Pseudomonas aeruginosa PA4372 (Imelysin-like domain-containing protein)

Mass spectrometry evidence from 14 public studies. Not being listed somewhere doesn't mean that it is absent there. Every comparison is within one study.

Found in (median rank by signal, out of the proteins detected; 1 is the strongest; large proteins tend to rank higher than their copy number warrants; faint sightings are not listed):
cultured cells	#630 of 2800 (10 studies, middle half 330 to 840)
cultured cells (Pseudomonas aeruginosa with Pseudomonas phage phiKZ)	#800 of 3000 (2 studies, 300 to 1300)
intracellular in epithelial cells (Pseudomonas aeruginosa with Homo sapiens)	#1100 of 4200 (1 study)
cultured cells (Pseudomonas aeruginosa with Pseudomonas phage WCHPA-P1)	#1000 of 3400 (1 study)

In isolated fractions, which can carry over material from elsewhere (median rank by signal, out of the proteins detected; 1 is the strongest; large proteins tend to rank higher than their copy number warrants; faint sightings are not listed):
cultured cells, extracellular vesicles	#350 of 1200 (1 study)

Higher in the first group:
carbenicillin (4 h) vs untreated 4 h control, in Pseudomonas aeruginosa clinical isolate LESB58 grown in cation-adjusted Mueller-Hinton broth: 1.9× (n=4)
oxaborole-resistant mutant 5 vs wild type, in Pseudomonas aeruginosa cultured in LB medium to early stationary phase: 1.8× (n=4)
oxaborole-resistant mutant 7 vs wild type, in Pseudomonas aeruginosa cultured in LB medium to early stationary phase: 1.7× (n=4)
oxaborole-resistant mutant 11 vs wild type, in Pseudomonas aeruginosa cultured in LB medium to early stationary phase: 1.7× (n=4)

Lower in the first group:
10 µM D3 vs DMSO, in Pseudomonas aeruginosa PAO1 cells: 2× (n=4)

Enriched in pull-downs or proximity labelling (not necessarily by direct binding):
heme probe IW02 vs DMSO, in probe-labelled, biotin-enriched proteins from Pseudomonas aeruginosa PAO1 cells: 2.1× (n=4)